**Toxoplasma gondii Kelch motif protein (TGGT1_319340)**

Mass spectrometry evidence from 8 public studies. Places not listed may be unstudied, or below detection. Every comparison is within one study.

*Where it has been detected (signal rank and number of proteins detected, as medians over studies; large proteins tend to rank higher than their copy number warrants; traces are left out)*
• cultured cells | no. 630 of 2600 (1 study)
• tachyzoites | no. 950 of 4400 (3 studies, 610 to 1100)

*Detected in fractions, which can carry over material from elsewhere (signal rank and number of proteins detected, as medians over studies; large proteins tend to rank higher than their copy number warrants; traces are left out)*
• tachyzoites, vesicle-depleted supernatant | no. 57 of 510 (1 study)
• tachyzoites, secreted proteins | no. 75 of 610 (1 study)
• tachyzoites, cytoskeleton | no. 260 of 980 (1 study)

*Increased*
• cultured human cells; Toxoplasma gondii infection vs uninfected: quantified only in infected (n=6)
• Toxoplasma gondii tachyzoites (RH dKU80 background) complemented with TgPRO, grown in human fibroblasts and isolated; 1% oxygen vs 21% oxygen, in parasites with RNA-binding-deficient TgPRO mutant: 1.4× (n=3)

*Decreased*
• Toxoplasma gondii tachyzoites (RH dKU80 background) complemented with TgPRO, grown in human fibroblasts and isolated; RNA-binding-deficient TgPRO mutant vs wild-type TgPRO, both at ambient 21% oxygen: 1.4× (n=3)